**Glycylvaline**

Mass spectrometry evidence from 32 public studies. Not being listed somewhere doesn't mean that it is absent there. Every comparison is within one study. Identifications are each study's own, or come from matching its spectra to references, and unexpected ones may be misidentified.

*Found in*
* blood serum (Mus musculus); 6 studies
* blood serum (Homo sapiens); 3 studies
* feces (Homo sapiens); 3 studies
* cecal contents (Mus musculus); 3 studies
* skeletal muscle (Bos taurus); 2 studies
* colon contents (Mus musculus); 2 studies
* right ventricle (Rattus norvegicus); 2 studies
* MDCK cells (Canis lupus familiaris); 1 study
* edible part (Capsicum annuum); 1 study
* edible part (Cicer arietinum); 1 study
* scalp (Homo sapiens); 1 study
* blood serum (Homo sapiens with Plasmodium falciparum); 1 study
* liver (Homo sapiens); 1 study
* fallopian tube epithelial cells (Homo sapiens); 1 study
* ovarian cancer cells (Homo sapiens); 1 study
* blood plasma (Homo sapiens); 1 study
* edible part (Lactuca sativa); 1 study
* liver (Macaca fascicularis); 1 study
* hepatic portal vein serum (Macaca fascicularis); 1 study
* cecal contents (Mus musculus with Clostridioides difficile); 1 study
* blood plasma (Mus musculus); 1 study
* feces (Mus musculus); 1 study
* cecum (Mus musculus with Escherichia coli); 1 study
* cecum (Mus musculus); 1 study
* cultured kidney cells (Mus musculus); 1 study
* heart (Mus musculus); 1 study
* colon mucosa (Mus musculus); 1 study
* proximal small intestine contents (Mus musculus); 1 study
* mid small intestine contents (Mus musculus); 1 study
* distal small intestine contents (Mus musculus); 1 study
* spleen (Mus musculus); 1 study
* gastrocnemius muscle (Mus musculus); 1 study
* edible part (Ocimum basilicum); 1 study
* rumen fluid (Ovis aries); 1 study
* edible part (Solanum lycopersicum); 1 study
* edible part (Spinacia oleracea); 1 study
* feces (microbial community with Homo sapiens); 1 study

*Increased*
* serum of adult male C57BL/6J mice; antibiotic cocktail vs normal drinking water, both exposed to air: 2.4x (n=7)
* stool of people with primary Clostridioides difficile infection; week 2 vs week 1 after diagnosis: 1.6x (n=46)
* stool of people with primary Clostridioides difficile infection; week 4 vs week 1 after diagnosis: 2.2x (n=36)

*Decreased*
* serum of children; Plasmodium falciparum malaria vs before infection: 3.8x (n=99)
* luminal contents of the cecum of C57BL/6 mice; amoxicillin vs vehicle: 3.4x (n=6)
* luminal contents of the distal small intestine of C57BL/6 mice; amoxicillin vs vehicle: 3.2x (n=6)
* cooked pectoralis profundus muscle of Black Angus cattle; pasture-finished vs grain-finished: 1.8x (n=18)